## Signal transducer and activator of transcription (Stat6), Rattus norvegicus

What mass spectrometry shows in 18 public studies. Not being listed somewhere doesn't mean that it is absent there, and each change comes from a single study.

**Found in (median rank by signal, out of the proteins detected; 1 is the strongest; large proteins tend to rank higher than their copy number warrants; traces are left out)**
- NR8383 cells [no. 1600 of 6000 (1 study)]
- thymus [no. 1300 of 3800 (1 study)]
- cardiomyocyte-neuron co-culture [no. 1300 of 2500 (1 study)]
- cardiac fibroblasts [no. 1600 of 2800 (1 study)]
- RCS cells [no. 1800 of 3400 (1 study)]
- cardiomyocytes [no. 2100 of 4200 (2 studies, 1800 to 2400)]
- glomerulus [no. 2700 of 6200 (1 study)]
- right atrium [no. 2700 of 5700 (1 study)]
- left atrium [no. 2800 of 5600 (1 study)]
- submandibular gland [no. 2700 of 4700 (1 study)]
- neurointermediate lobe of pituitary [no. 3400 of 7400 (2 studies, 2600 to 4200)]
- heart [no. 3300 of 6500 (2 studies, 2300 to 4300)]
- liver [no. 3200 of 5600 (2 studies, 2800 to 3600)]
- left ventricle [no. 3400 of 5400 (1 study)]
- kidney [no. 4100 of 7600 (2 studies, 3900 to 4300)]
- right ventricle [no. 3500 of 5300 (1 study)]
- kidney tubules [no. 3700 of 5900 (1 study)]
- cultured neuronal cells [no. 4300 of 6300 (1 study)]
- bone marrow mesenchymal stromal cells [no. 5000 of 7300 (1 study)]

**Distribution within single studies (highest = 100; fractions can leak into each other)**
- right atrium 100, left atrium 86, left ventricle 47, right ventricle 45

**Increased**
- Tbx18 transduction vs GFP transduction — neonatal rat ventricular myocytes in culture — 1.8× (n=5)

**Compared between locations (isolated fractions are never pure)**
- left atrium vs left ventricle — heart tissue of rats — 1.8× higher (n=3)
- right atrium vs right ventricle — heart tissue of rats — 2.2× higher (n=3)